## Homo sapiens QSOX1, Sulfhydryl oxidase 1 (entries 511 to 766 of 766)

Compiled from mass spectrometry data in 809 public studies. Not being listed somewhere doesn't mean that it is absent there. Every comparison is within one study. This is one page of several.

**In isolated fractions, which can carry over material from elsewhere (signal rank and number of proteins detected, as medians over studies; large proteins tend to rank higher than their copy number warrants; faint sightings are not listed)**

* AGS cells, extracellular vesicles	no. 190 of 1400 (1 study)
* salivary pellicle, 3-min pellicle	no. 100 of 440 (1 study)
* pancreatic cells, culture medium	no. 95 of 370 (1 study)
* AGS cells, extracellular vesicles (Homo sapiens with Helicobacter pylori)	no. 200 of 1600 (1 study)
* HaCaT cells, culture medium	no. 170 of 1100 (3 studies, 64 to 290)
* LoVo cells, culture medium	no. 230 of 2100 (1 study)
* gastric mucus, mucus	no. 160 of 970 (1 study)
* cerebrospinal fluid, depleted of abundant proteins	no. 200 of 1400 (2 studies, 190 to 200)
* aorta, heparin cation exchange peak	no. 230 of 1900 (1 study)
* blood plasma, depleted of abundant proteins	no. 140 of 650 (24 studies, middle half 110 to 180)
* blood serum, depleted of abundant proteins	no. 150 of 740 (9 studies, middle half 130 to 170)
* MOLM-14 cells, extracellular vesicles	no. 310 of 2800 (1 study)
* Capan-2 cells, culture medium	no. 140 of 560 (1 study)
* salivary pellicle, pellicle	no. 130 of 450 (1 study)
* UM-UC-3 cells, extracellular matrix	no. 160 of 650 (1 study)
* COLO 205 cells, extracellular vesicles	no. 280 of 2100 (1 study)
* urine, extracellular vesicles	no. 300 of 2200 (4 studies, 240 to 470)
* THP-1 macrophages, culture medium	no. 230 of 1100 (2 studies, 200 to 260)
* HCT116 cells, extracellular vesicles	no. 300 of 1800 (1 study)
* breast fibroblasts, extracellular vesicles	no. 240 of 1100 (1 study)
* blood plasma, extracellular vesicles	no. 270 of 1400 (2 studies, 260 to 280)
* LoVo cells, extracellular vesicles	no. 330 of 2000 (1 study)
* endothelial cells, extracellular vesicles	no. 260 of 1100 (1 study)
* aorta, whole extract	no. 360 of 2000 (1 study)
* iPSC-derived cardiac fibroblast matrix, decellularized extracellular matrix	no. 640 of 5700 (1 study)
* glioma cells, extracellular vesicles	no. 280 of 980 (1 study)
* endometrial tumor, extracellular vesicles	no. 270 of 900 (1 study)
* platelets, secretome	no. 400 of 1900 (1 study)
* lung, extracellular vesicles	no. 400 of 1800 (1 study)
* PC-3 cells, extracellular vesicles	no. 570 of 3600 (1 study)
* bronchoalveolar lavage fluid, depleted of abundant proteins	no. 390 of 1700 (1 study)
* OE21 cells, culture medium	no. 350 of 1200 (1 study)
* RPE-1 cells, cell-derived extracellular matrix	no. 360 of 1200 (1 study)
* aorta, anion exchange late peak	no. 420 of 1700 (1 study)
* RL95-2 cells, extracellular vesicles	no. 410 of 1400 (1 study)
* HUVEC, extracellular matrix deposit	no. 490 of 1700 (1 study)
* THP-1 cells, culture medium	no. 570 of 2000 (1 study)
* pancreatic cancer cell lines, cell surface	no. 820 of 3600 (1 study)
* A549 cells, early endosomes (Homo sapiens with Influenza A virus)	no. 1500 of 7400 (1 study)
* A549 cells, late endosomes (Homo sapiens with Influenza A virus)	no. 1600 of 7200 (1 study)
* engineered vascular tissue, soluble extract	no. 1800 of 8100 (1 study)
* engineered vascular tissue, ECM-enriched extract (guanidine)	no. 2000 of 7800 (1 study)

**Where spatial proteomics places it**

* endoplasmic reticulum (UniProt gives Golgi and secreted)	MRC-5 cells, fibroblasts
* golgi apparatus	THP-1 cells
* Golgi apparatus	THP-1 cells
* plasma membrane	A549 cells

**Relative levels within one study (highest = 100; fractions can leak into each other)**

* thyroid cancer cells 100, stomach cancer cell lines 69, pancreas cancer cell lines 69, biliary tract cancer cell lines 69, down to esophagus cancer cell lines 25
* HCC70 cells 100, HCC1954 cells 73, HCC1937 cells 66, BT-549 cells 64, down to HCC1187 cells 42
* HCC1419 cells 100, BT-20 cells 40, HCC38 cells 35, MCF7 cells 32, down to CAL-51 cells 21
* hepatic stellate cells 100, Kupffer cells 33, liver sinusoidal endothelial cells 9
* HT-29 cells 100, induced pluripotent stem cells 28, RKO cells 26
* foreskin fibroblasts 100, embryonic stem cells 36, embryoid bodies 36
* foreskin fibroblasts 100, embryoid bodies 56, embryonic stem cells 46
* adipose-derived mesenchymal stromal cells culture medium 100, dermal fibroblasts culture medium 74, adipose-derived mesenchymal stromal cells extracellular vesicles 2, dermal fibroblasts extracellular vesicles 2
* PLB-985 cells 100, MM6 cells 99, Mono-Mac-6 cells 93, U-937 cells 85, down to ME-1 cells 10
* TALL-104 cells 100, Kasumi-10 cells 88, COG-LL-317 cells 59, MOLT-16 cells 58, down to NALM-6 cells 17
* SU.86.86 cells 100, TT cells 72, KYSE-270 cells 15, COR-L24 cells 6
* fractions of trophectoderm stem cells: extracellular vesicles 100, nanovesicles 84, whole 32
* RPE1 cells 100, U2OS cells 26, HCT116 cells 17, HEK293T cells 10
* SNU-387 cells 100, SNU-182 cells 28, PH5CH hepatocytes 27, HLE cells 17, down to PLC/PRF/5 cells 4
* cancer-associated fibroblasts culture medium 100, colorectal cancer cell lines culture medium 61, lung cancer cell lines culture medium 45, pancreatic cancer cell lines culture medium 41
* PANC-1 cells 100, Panc 10.05 cells 84, SW1990 cells 69, HPAC cells 31, down to AsPC-1 cells 3
* SNU-387 cells 100, PH5CH-LTm cells 58, PH5CM-LTb1 cells 50, SNU-182 cells 29, down to PLC/PRF/5 cells 4
* NCI-H1975 cells culture medium 100, NCI-H1437 cells culture medium 38, NCI-H23 cells culture medium 7
* astrocytes 100
* GIN31 cells membranes 100, astrocytes membranes 89, GIN8 cells membranes 64
* KURAMOCHI cells 100, CaOV3 cells 91, SK-OV-3 cells 82, NIH:OVCAR-3 cells 75, down to IGROV1 cells 28
* fractions of DiFi cells: non-vesicular fraction 100, heavy extracellular vesicles 63, extracellular vesicles 7
* fractions of aorta: heparin cation exchange peak 100, whole extract 42, anion exchange late peak 33
* fractions of MDA-MB-231 cells: small extracellular vesicles 100, large extracellular vesicles 44, motile vesicles 41, blebbisomes 21

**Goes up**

* human 22Rv1 prostate cancer cells; long-term zinc treatment vs untreated: 6.1× (n=3)
* human A673 Ewing sarcoma cells with doxycycline-inducible EWSR1-FLI1 shRNA; doxycycline-induced EWSR1-FLI1 knockdown vs untreated: 2× (n=3)
* aortic valve tissue from human patients; severe calcific aortic stenosis vs non-stenotic controls: 3.1× (n=9)
* low molecular weight protein fraction of human serum; gastric carcinoma after surgery vs healthy controls: 1.5× (n=13)
* serum from human adults; ARDS vs healthy controls: 1.5× (n=5)
* extracellular vesicles from conditioned medium of human bone marrow mesenchymal stromal cells vs extracellular vesicles prepared from unconditioned platelet lysate-supplemented culture medium; active MSC-EV preparations vs platelet lysate EV control: 2× (n=3)
* primary normal human bronchial epithelial cells (NHBE) grown in culture; DZNep vs vehicle, mock-infected: 2× (n=6)
* primary normal human bronchial epithelial cells (NHBE) grown in culture; SARS-CoV infection vs mock, both vehicle-treated: 2× (n=6)
* primary normal human bronchial epithelial cells (NHBE) grown in culture; SARS-CoV-2 infection vs mock, both vehicle-treated: 2.1× (n=6)
* differentiated epithelial cells of human colon organoids grown in vitro vs stem cells of human colon organoids grown in vitro; differentiated cells vs stem cells: 2.4× (n=3)
* goblet cells of human colon organoids grown in vitro vs stem cells of human colon organoids grown in vitro; goblet cells vs stem cells: 2.7× (n=3)
* primary human coronary artery endothelial cells cultured for 7 days; 1% O2 vs 20% O2 for 7 days: 2.2× (n=5)
* conditioned basal media from primary human coronary artery smooth muscle cells; L37AY40A mutant anastellin (30 µM, 24 h) vs untreated: 2.6× (n=3)
* pan-cytokeratin-positive keratinocytes laser-microdissected from FFPE skin biopsies of people; toxic epidermal necrolysis vs healthy skin: 2.1× (n=5)
* human EW-22 Ewing sarcoma cells with doxycycline-inducible EWSR1-FLI1 shRNA; doxycycline-induced EWSR1-FLI1 knockdown vs untreated: 2.1× (n=3)
* human EW-7 Ewing sarcoma cells with doxycycline-inducible EWSR1-FLI1 shRNA; doxycycline-induced EWSR1-FLI1 knockdown vs untreated: 1.7× (n=3)
* microdissected parenchymal regions of pancreas from pancreatic ductal adenocarcinoma patients; neoplastic parenchyma vs histologically healthy acinar parenchyma: 1.9× (n=9)
* human foreskin fibroblasts (HFF); 10 uM niclosamide vs DMSO: 2.5× (n=3, technical repeats)
* patient-derived GNS166 glioma stem cells cultured as adherent neural stem cell cultures; 5 µM FRB44 vs untreated: 1.7× (n=4)
* patient-derived GNS166 glioma stem cells cultured as adherent neural stem cell cultures; 5 µM FRB56 vs untreated: 1.8× (n=4)
* human Hap1 cells; chloroquine vs untreated: 3.7× (n=2)
* human Hap1 cells; chloroquine vs untreated, both DDI2 knockout: 1.8× (n=2)
* formalin-fixed paraffin-embedded endomyocardial biopsies from human heart; ATTR amyloidosis vs AL amyloidosis: 3× (n=28)
* human HepG2 cells; PRMT6 knockout vs none, both in JMJD5 knockout cells: 2.3× (n=3)
* human HT29 colorectal cancer cells; PHD2 and GSTP1 double knockout vs control: 1.6× (n=3)
* human hTERT RPE-1 retinal pigment epithelial cells; ionizing radiation-induced senescence vs proliferating cells: 1.5× (n=4)
* human Huh7 hepatoma cells; 10 mM FAC vs untreated: 2.4× (n=4)
* human Huh7 hepatoma cells; 10 mM FAC with copper vs untreated: 2.4× (n=4)
* proliferative early-passage human IMR90 lung fibroblasts; serum starvation (0.01% FBS, 1 day) vs complete medium: 2.1× (n=3)
* human iPSC-derived endothelial cells vs human induced pluripotent stem cells; iPSC-derived endothelial cells (day 21) vs undifferentiated iPSCs: 2.2× (n=3)
* human jejunal enteroids derived from adult stem cells; basal-out suspension culture vs Matrigel culture, both in differentiation medium for 6 days: 2.8× (n=4)
* human K029A melanoma cells; pitavastatin (24 h) vs DMSO, in BRAF-inhibitor resistant cells: 2× (n=3)
* human K029A melanoma cells; chronic BRAF-inhibitor resistant vs parental, both DMSO-treated: 1.4× (n=3)
* chronically BRAF-inhibitor adapted human K029A melanoma cells; pitavastatin (24 h) vs DMSO, in LacZ-expressing cells: 1.4× (n=3)
* NP-40-soluble proteins of human K562 cells; heat shock (0 h recovery) vs mock shock: 1.6× (n=3)
* lysosomes isolated by Lyso-IP from human K562 CRISPRi cells (total lysosomal extract); ATP6V1E1 knockdown vs non-targeting control: 4.1× (n=3)
* formalin-fixed paraffin-embedded liver tissue from patients with hepatocellular carcinoma; lymphocyte-rich hepatocellular carcinoma vs adjacent normal tissue: 1.5× (n=13)
* human LNCaP cells grown in charcoal-stripped serum medium; 10 nM R1881 vs ethanol vehicle: 2.4× (n=3)
* formalin-fixed paraffin-embedded non-small cell lung cancer tissue; lung adenocarcinoma vs squamous cell carcinoma: 2.1× (n=14)
* human MCF10A cells; TGF-β1 (10 days) vs untreated: 4.1× (n=2)
* human MCF-7 breast cancer cells FACS-sorted from 3D spheroids; co-culture with neural progenitor cells vs spheroids alone: 1.6× (n=4)
* human MCF7 breast cancer cells; STARD7 shRNA knockdown vs control shRNA: 1.8× (n=3)
* human MDA-MB-231 breast cancer cells; palbociclib (7 days) vs DMSO, in serum-containing medium: 1.7× (n=2)
* human MDA-MB-231 breast cancer cells; palbociclib (7 days) vs DMSO, serum-free medium for the last 24 h: 1.5× (n=3)
* human MiaPaCa-2 pancreatic cancer cells; WEHI-092 (10 µM, 24 h) vs DMSO: 1.5× (n=5)
* conditioned medium of immortalized Duchenne muscular dystrophy human myotubes; TGFb1 (20 ng/ml, 5 h) vs untreated, both with control siRNA: 2.5× (n=3)
* conditioned medium of immortalized Duchenne muscular dystrophy human myotubes; TGFb1 (20 ng/ml, 5 h) vs untreated, both with SETDB1 knockdown: 2.1× (n=3)
* human OCI-Ly7 diffuse large B cell lymphoma cells; EZH2 inhibitor vs DMSO: 1.7× (n=4)
* human high-grade serous ovarian cancer cells; BCL2 inhibitor (72 h) vs DMSO: 1.7× (n=3)
* formalin-fixed paraffin-embedded pancreas tissue from people; acinar cell carcinoma vs normal: 6.8× (n=9)
* formalin-fixed paraffin-embedded pancreas tissue from people; pancreatoblastoma vs normal: 8.2× (n=9)
* formalin-fixed paraffin-embedded pancreas tissue from people; pancreatic ductal adenocarcinoma vs normal: 12× (n=9)
* human PC3 cells; compound T (48 h) vs DMSO: 1.8× (n=3)
* human PC-3 prostate cancer cells; β-boswellic acid (50 µM, 48 h) vs untreated: 1.5× (n=3)
* conditioned medium of placenta-derived mesenchymal stromal cells from human donors; IL-1β priming vs unprimed: 1.6× (n=3)
* human RD-ES Ewing sarcoma cells with doxycycline-inducible EWSR1-FLI1 shRNA; doxycycline-induced EWSR1-FLI1 knockdown vs untreated: 2.3× (n=3)
* human RPE1 cells arrested in G1 with palbociclib; palbociclib alone (enlarged) vs palbociclib plus Torin1 for 6 days: 1.4× (n=3)
* human RPE1 cells arrested in G1 with palbociclib; enlarged cells vs contact-inhibited cells, both in palbociclib for 6 days: 1.3× (n=3)
* saliva of adults with stage III grade C periodontitis; 6 months after non-surgical periodontal treatment vs before treatment: 2× (n=10)
* in vitro differentiated human SGBS adipocytes; 10 µM TBBPA vs DMSO (8 days): 2.9× (n=4)
* human SH-SY5Y neuroblastoma cells; retinoic acid in 10% FBS for 6 days vs undifferentiated: 4× (n=3)
* human SH-SY5Y neuroblastoma cells; retinoic acid then retinoic acid plus TPA in 10% FBS for 6 days vs undifferentiated: 2.9× (n=3)
* human SH-SY5Y neuroblastoma cells; retinoic acid in 3% FBS for 6 days vs undifferentiated: 4.3× (n=3)
* human SK-HEP-1 hepatocellular carcinoma cells; 3D culture vs 2D culture: 1.8× (n=4)
* skin tape strips from adults with moderate-to-severe atopic dermatitis, abrocitinib arm; abrocitinib 4 weeks vs before treatment, lesional skin: 1.7× (n=11)
* human SK-MEL-2 melanoma cells; CDS2 knockout vs control sgRNA: 1.9× (n=4)
* sputum of adults and adolescents; primary ciliary dyskinesia vs cystic fibrosis before therapy: 2.5× (n=29)
* sputum of adults and adolescents; primary ciliary dyskinesia vs cystic fibrosis on elexacaftor/tezacaftor/ivacaftor therapy: 2.1× (n=29)
* human SW1222 colorectal cancer cells; hypoxia vs normoxia, both at pH 7.4: 2.7× (n=3)
* human SW1222 colorectal cancer cells; hypoxia vs normoxia, both at pH 6.4: 4.7× (n=3)
* human SW1222 colorectal cancer cells; acidic pH 6.4 vs pH 7.4, both in hypoxia: 1.7× (n=3)
* post-mortem middle temporal lobe grey matter from human donors; early-onset Alzheimer's disease vs age-matched cognitively unimpaired younger controls: 1.6× (n=11)
* PMA-differentiated human THP-1 macrophages; M2-like polarization (IL-4 + IL-13) vs M0 macrophages: 2× (n=3)
* small extracellular vesicles from human triple-negative breast cancer cells; chloroquine vs untreated: 1.6× (n=3)
* small extracellular vesicles from human triple-negative breast cancer cells; chloroquine vs untreated, both in MAP1LC3B knockout: 1.8× (n=2)
* human naive pluripotent stem cells differentiated in 2D culture toward trophectoderm; 2% DMSO vs N2B27 medium without DMSO: 2.5×
* human UM-Chor1 chordoma cells expressing Cas9; TBXT-inhibiting DARPin D4 vs control DARPin E3_5, both with non-targeting sgRNA: 3.4× (n=3)
* human UM-Chor1 chordoma cells expressing Cas9; TBXT-inhibiting DARPin D4 vs control DARPin E3_5, both with IGFBP3 knockout: 2.2× (n=3)
* tissue-engineered human veins; reconditioning with whole blood vs decellularized: 3.9× (n=15)
* human WaGa Merkel cell carcinoma cells; TA shRNA knockdown vs no knockdown, both with doxycycline for 9 days: 2.1× (n=3)
* human WI-38 fibroblast cells; aging vs control: 1.7×

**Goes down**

* human A1847 ovarian cancer cells; dBET6-resistant vs parental: 2× (n=4)
* human A1847 ovarian cancer cells; thalidomide-degrader-resistant vs parental: 1.7× (n=4)
* purified blood neutrophil granulocytes from humans; chronic granulomatous disease vs healthy: 1.8× (n=5)
* serum from mothers in a mother-infant cohort; delivery vs third trimester of pregnancy: 1.7× (n=22)
* serum from mothers in a mother-infant cohort; 3 months postpartum vs third trimester of pregnancy: 2× (n=22)
* concentrated conditioned medium of human bone marrow-derived multipotent stromal cells cultured in serum-free medium; CHIR99021 plus IFN-gamma vs IFN-gamma alone: 1.6× (n=4)
* human Calu-3 cells; SARS-CoV-2 infection (24 h) vs mock: 2.1× (n=3)
* human carotid artery tissue; complicated lesion vs atheromatous plaque: quantified only in Atheroma (n=5)
* colon tissue from colorectal cancer patients; colorectal cancer tumor vs adjacent normal tissue: 2× (n=45)
* 10-week cortical organoids differentiated from human induced pluripotent stem cells vs human induced pluripotent stem cells (UCLiOO017-A-1 line); cortical organoids (IDMA medium) vs undifferentiated iPSCs: quantified only in iPSC (n=3)
* extracellular matrix purified from cultured human dermal fibroblasts with inducible shRNA, treated with sorbitol; doxycycline-induced anti-PRSS35 shRNA vs anti-PRSS35 shRNA without doxycycline (DMSO): 2.1× (n=3)
* normal human dermal fibroblasts cultured in vitro; conversion into adipocyte-like cells vs non-converted fibroblasts: 2.8× (n=6)
* embryoid bodies differentiated from human hi12 iPSCs vs human hi12 induced pluripotent stem cells; embryoid bodies vs iPSCs: 1.9× (n=3)
* esophageal biopsies from people; active eosinophilic esophagitis vs controls without active disease: 2.2× (n=15)
* esophageal biopsies from humans; Barrett's esophagus vs normal esophagus: 15× (n=5)
* nuclear fraction of primary human foreskin fibroblasts; HSV-1 RF (3 h) vs mock: 2× (n=3)
* human HCT116 cells with auxin-inducible degron-tagged UPF1; auxin-induced UPF1 depletion (12 h) vs DMSO: 1.5× (n=3)
* human HFFF-TERT fibroblasts, cell-surface glycoprotein enrichment; vaccinia virus infection (18 h) vs mock: 1.7× (n=2)
* human HMC3 microglial cells; narciclasine (24 h) vs DMSO: 3.1× (n=3)
* human HMC3 microglial cells; Torin2 (24 h) vs DMSO: 2× (n=3)
* secretome (conditioned medium) of human Huh-7 cells; 5 uM alpha-amanitin (24 h) vs DMSO control: 1.6× (n=2)
* induced hepatocytes differentiated from human iPSCs in culture vs human induced pluripotent stem cells; induced hepatocytes vs iPSCs, both control: quantified only in iPSC control (n=5)
* human hiPSC-derived Ngn2-induced neurons vs human hiPSCs; Ngn2-induced neurons (18 days) vs hiPSCs: 3.7× (n=2)
* human iPSC-derived cells carrying doxycycline-inducible NGN2, cultured feeder-free; day 7 of neuronal induction vs undifferentiated iPSCs: quantified only in iPSC (n=3)
* human iPSC-derived cells carrying doxycycline-inducible NGN2, cultured feeder-free; day 14 of neuronal induction vs undifferentiated iPSCs: quantified only in iPSC (n=3)
* human induced pluripotent stem cells 201B7 vs human dermal fibroblasts HDF1388 in culture; iPSC 201B7 vs parental dermal fibroblasts: 3.2× (n=3)
* human KOLF2.1J iPSCs differentiated into neurons in culture; day 3 of neuronal differentiation vs undifferentiated iPSCs: 2.8× (n=5)
* human iPSC-derived (KOLF2.1J) neurons differentiated for 21 days; HSV-1 (MOI 1, 5 days) vs mock infection: 2× (n=3)
* human jejunal enteroids derived from adult stem cells; apical-out suspension culture vs Matrigel culture, both in differentiation medium for 6 days: 2.6× (n=4)
* human K029A melanoma cells; pitavastatin plus GGPP vs pitavastatin alone, in BRAF-inhibitor resistant cells: 1.7× (n=3)
* culture medium of human kidney PDGFRβ+ mesenchymal cells; TGF-β1 (48 h) vs untreated: 1.4× (n=3)
* culture medium of human kidney PDGFRβ+ mesenchymal cells; TGF-β1 (72 h) vs untreated: 1.5× (n=3)
* culture medium of human kidney PDGFRβ+ mesenchymal cells; TGF-β1 (96 h) vs untreated: 1.5× (n=3)
* immortalized human KM155C25 skeletal muscle satellite cells; differentiation day 1 (24 h) vs proliferating myoblasts (day -1): 1.4× (n=3)
* fresh-frozen tumour tissue from patients with liver or bile duct cancers; hepatocellular carcinoma vs intrahepatic cholangiocarcinoma on normal liver: 4.4× (n=6)
* early-stage non-small cell lung cancer tumours; squamous cell carcinoma vs adenocarcinoma: 1.5× (n=32)
* human MCF7 breast cancer cells; tamoxifen-resistant (TAMR) cells with 4-hydroxytamoxifen vs parental cells in normal medium: 1.8× (n=3)
* extracellular vesicles secreted by human MOLM-14 acute myeloid leukemia cells; 100 nM crenolanib vs DMSO control: 1.4× (n=3)
* human NCI-H1944 lung adenocarcinoma cells; IFN-γ (24 h) vs no IFN-γ, both with negative control siRNA: 1.4× (n=3)
* human NCI-H1944 lung adenocarcinoma cells; IFN-γ (48 h) vs no IFN-γ, both with negative control siRNA: 1.4× (n=3)
* human NCI-H1944 lung adenocarcinoma cells; IFN-γ (24 h) vs no IFN-γ, both with PTP4A1 siRNA: 1.5× (n=3)
* human NCI-H1944 lung adenocarcinoma cells; IFN-γ (48 h) vs no IFN-γ, both with PTP4A1 siRNA: 1.3× (n=3)
* conditioned medium of human pancreatic stellate cells; SHP099 vs DMSO: 1.7× (n=3)
* human PaTu-8902 pancreatic cancer cells; 5 uM brequinar (7 days) vs DMSO: 1.8× (n=3)
* sonicate fluid from arthroplasty components removed at revision surgery from people; periprosthetic joint infection vs non-infectious arthroplasty failure: 1.9× (n=24)
* human SW620 colorectal adenocarcinoma cells vs human SW480 colorectal adenocarcinoma cells; SW620 vs SW480 cells: 1.4× (n=3)
* culture supernatant of human THP-1 cells; TNF plus cycloheximide (4 h) vs before treatment: 5.6× (n=4)
* culture supernatant of human THP-1 cells; TNF plus cycloheximide (24 h) vs before treatment: 7.9× (n=4)
* human THP-1 cells; DYRK1A inhibitor SM13797 (24 h) vs DMSO: 1.4× (n=3)
* PMA-differentiated human THP-1 macrophages; MVA infection (4 h) vs mock-infected (4 h): 2.9× (n=2)
* PMA-differentiated human THP-1 macrophages; MVA infection (12 h) vs mock-infected (12 h): 4.1× (n=2)
* PMA-differentiated human THP-1 macrophages; MVA infection with cytosine arabinoside (12 h) vs mock-infected (12 h): 3.7× (n=2)
* PMA-differentiated human THP-1 macrophages; heat-inactivated MVA (12 h) vs mock-infected (12 h): 1.6× (n=2)
* serum-free conditioned medium from PMA-differentiated human THP-1 macrophages; M1 polarisation (IFN-γ and LPS) vs unpolarised M0: 1.7× (n=3)
* human U1 promonocytic cells latently infected with HIV-1; prostratin vs untreated: 1.4× (n=3)
* culture supernatant of human U937 cells; TNF plus Smac mimetic plus IDN-6556 (3 h) vs untreated: 2.3× (n=4)
* culture supernatant of human U937 cells; IDN-6556 added to TNF plus Smac mimetic (3 h): 2.5× (n=4)
* culture supernatant of human U937 cells; TNF plus Smac mimetic plus IDN-6556 (7 h) vs untreated: 21× (n=4)
* culture supernatant of human U937 cells; IDN-6556 added to TNF plus Smac mimetic (7 h): 14× (n=4)
* human U937 promonocytic cells; prostratin vs untreated: 1.8× (n=3)
* human U937 promonocytic cells; DON vs untreated: 1.4× (n=3)
* human U937 promonocytic cells; DON plus prostratin vs untreated: 1.8× (n=3)
* human umbilical vein endothelial cells (HUVEC) cultured under flow or static conditions; laminar shear stress vs static: 1.5× (n=4)
* human umbilical vein endothelial cells (HUVEC) cultured under flow or static conditions; oscillatory shear stress vs static: 1.7× (n=4)
* urine of adult people; CKD stage 5 vs healthy controls: 1.7× (n=6)

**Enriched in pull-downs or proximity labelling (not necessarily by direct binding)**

* anti-HA pull-downs from human A375 melanoma cells; HA-EDEM2 pull-down vs empty vector pull-down: 16× (n=3)
* newly synthesized proteins enriched by click chemistry from culture medium of human A375 melanoma cells; AHA-labeled newly synthesized protein enrichment vs methionine-only negative control, both untreated: quantified only in AHA control (n=4)
* anti-FLAG pull-downs from human AC16 cardiomyocytes; FLAG-PLIN5 pull-down vs FLAG-β-Gal pull-down: quantified only in PLIN5 wt IP (n=3)
* click-chemistry biotin pull-downs of newly synthesized secreted proteins from human HCT116 cells; HPG-labelled pull-down vs methionine control pull-down, untreated, in 1% FBS: quantified only in HPG 1% FBS (n=2)
* Virotrap anti-FLAG pull-downs of particles from human HEK293T cells; full-length NTR protein bait vs eDHFR control bait: 2.7× (n=3)
* culture medium of human 293T cells; biotinylated glycoproteins vs non-biotinylated background, parental cells: 46× (n=4)
* culture medium of human 293T cells; biotinylated glycoproteins vs non-biotinylated background, TECPR2 mutant cells: 20× (n=4)
* anti-GFP pull-downs from human MDA-MB-231 breast cancer cells stably expressing GFP or GFP-PRICKLE1; GFP-PRICKLE1 pull-down vs GFP alone: quantified only in GFP-PRICKLE1 (n=2)
* streptavidin pull-downs of newly synthesized extracellular matrix proteins from human NCI-H358 lung carcinoma cells grown in decellularized rat lung scaffolds; Ac4GalNAz-labelled pull-down vs vehicle (DMSO) pull-down: 4.3× (n=3)
* streptavidin pull-downs of newly synthesized extracellular matrix proteins from human NCI-H358 lung carcinoma cell tumoroids; Ac4GalNAz-labelled pull-down vs vehicle (DMSO) pull-down: 4.8× (n=4)

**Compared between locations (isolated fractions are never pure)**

* guanidine-HCl extracts of thoracic aortic aneurysm tissue from patients; heparin cation exchange peak vs protein extract: 2.2× higher (n=4)
* washed milk fat globules from human breast milk; milk fat globule membrane fraction vs intact milk fat globules: 2.6× lower (n=12)
* archival FFPE triple-negative breast cancer tissue, laser-microdissected cellular neighborhoods; immune-enriched vs tumor-enriched cellular neighborhood: 1.8× higher (n=4)
* Homo sapiens culture medium; CAF secretome vs colorectal cancer cell secretome: 1.9× higher (n=9)
* Homo sapiens; cancer-associated fibroblasts vs cancer cell lines: 6.4× higher (n=3)
* Homo sapiens cardiac progenitor cells extracellular vesicles; P1 subpopulation vs unfractionated bulk sEVs: 2.5× lower (n=4)
* Homo sapiens CD4+ T cells; nucleus vs cytosol, resting cells: 2.6× higher (n=3)
* Homo sapiens cerebrospinal fluid; extracellular vesicles vs input CSF: 2.3× higher (n=2, technical repeats)
* conditioned medium of human DiFi colorectal cancer cells; exomeres vs extracellular vesicle pellet, 2D culture: 2.9× higher (n=3)
* conditioned medium of human DiFi colorectal cancer cells; supermeres vs extracellular vesicle pellet, 2D culture: 4.9× higher (n=3)
* conditioned medium of human DiFi colorectal cancer cells grown in a 3D hollow-fiber bioreactor; heavy EVs vs small EVs: 11× higher (n=4)
* conditioned medium of human DiFi colorectal cancer cells grown in a 3D hollow-fiber bioreactor; non-vesicular fraction vs small EVs: 7.9× higher (n=4)
* laser-capture microdissected formalin-fixed lung tissue from humans; fibroblastic foci vs IPF alveoli: 1.7× lower (n=12)
* Homo sapiens; foreskin fibroblasts vs H9 embryonic stem cells: 2.8× higher (n=3)
* Homo sapiens; foreskin fibroblasts vs HS980 embryonic stem cells: 2.1× higher (n=3)
* Homo sapiens; hepatic stellate cells vs hepatocytes: quantified only in Stellate cells (n=3)
* Homo sapiens; HepG2 cells vs PH5CH hepatocytes: 2.4× lower (n=3)
* Homo sapiens; HLE cells vs PH5CH hepatocytes: 1.5× lower (n=3)
* Homo sapiens; HT-29 cells vs iPSCs: 3.6× higher (n=3)
* human heart tissue biopsies from patients undergoing mitral valve surgery; left atrium vs left ventricle: 5× higher (n=3)
* Homo sapiens; low-density vs normal-density neutrophils, both from G-CSF-treated donors: 3.2× lower (n=6)
* Homo sapiens; low-density vs normal-density neutrophils, both after surgery: 3.6× lower (n=4)
* extracellular vesicles from human MDA-MB-231 breast cancer cells; MoVes vs small EVs: 2.3× lower (n=3)
* serum-free conditioned medium of human MRC5 lung fibroblasts; extracellular vesicle fraction vs soluble factor fraction: 15× lower (n=5)
* Homo sapiens; ductal organoids vs exocrine tissue: 5.2× higher (n=2)
* Homo sapiens; islets vs exocrine tissue, non-pregnant: 2.1× higher (n=6)
* Homo sapiens; stroma vs tumor epithelium: 2.2× higher (n=15)
* Homo sapiens; subacromial bursa vs supraspinatus tendon: 3.2× lower (n=7)
* Homo sapiens trophectoderm stem cells; extracellular vesicles vs whole cell lysate: 3.1× higher (n=6)
* Homo sapiens; whole adipose tissue vs stromal vascular fraction: 2.3× lower (n=7)